Malic enzyme (ME1), Bos taurus

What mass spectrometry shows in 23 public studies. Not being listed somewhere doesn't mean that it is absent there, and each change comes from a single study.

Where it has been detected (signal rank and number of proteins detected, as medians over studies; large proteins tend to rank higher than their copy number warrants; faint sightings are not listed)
* embryo | #170 of 1700 (1 study)
* 8-12 cell embryo | #200 of 1600 (1 study)
* oocytes | #150 of 700 (2 studies, 130 to 170)
* rumen epithelium | #320 of 3000 (1 study)
* 4-6 cell embryo | #250 of 1600 (1 study)
* arcuate nucleus | #540 of 4300 (1 study)
* MDBK cells | #500 of 3100 (1 study)
* granulosa cells | #580 of 4100 (1 study)
* MDBK cells (Bos taurus with Caprine alphaherpesvirus 1) | #540 of 3100 (1 study)
* endometrial epithelial cells | #470 of 1700 (1 study)
* vitreous humor | #440 of 1200 (1 study)
* myoblasts | #1100 of 4800 (1 study)
* anterior pituitary | #1000 of 3800 (1 study)
* cumulus cells | #770 of 2100 (1 study)
* blastocyst | #790 of 2200 (2 studies, 720 to 860)
* cerebral cortex | #620 of 1200 (1 study)
* testis | #1300 of 4400 (1 study)
* corpus luteum | #860 of 1700 (1 study)
* submandibular gland | #1200 of 3100 (1 study)
* sperm | #1100 of 2100 (2 studies, 1000 to 1300)

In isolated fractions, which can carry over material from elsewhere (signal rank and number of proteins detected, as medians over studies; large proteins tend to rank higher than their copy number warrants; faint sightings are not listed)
* lens cortex, soluble fraction | #160 of 710 (1 study)
* lens cortex, insoluble fraction | #230 of 1200 (1 study)
* rod outer segments, membranes | #530 of 2900 (1 study)

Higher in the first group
* dexamethasone vs untreated — culture medium of knee articular cartilage explants from 1-2-week-old calves — 1.5x (n=3)

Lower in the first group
* mechanical injury vs uninjured — culture medium of knee articular cartilage explants from 1-2-week-old calves — 2x (n=3)
* injury plus cytokines vs untreated — culture medium of knee articular cartilage explants from 1-2-week-old calves — 2.2x (n=3)

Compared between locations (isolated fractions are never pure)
* outer cortex region 1 vs outer cortex region 2 — insoluble fraction of lens cortex fiber cells from bovine lenses — 1.6x lower (n=4)
* outer cortex region 2 vs inner cortex — insoluble fraction of lens cortex fiber cells from bovine lenses — 2.1x lower (n=4)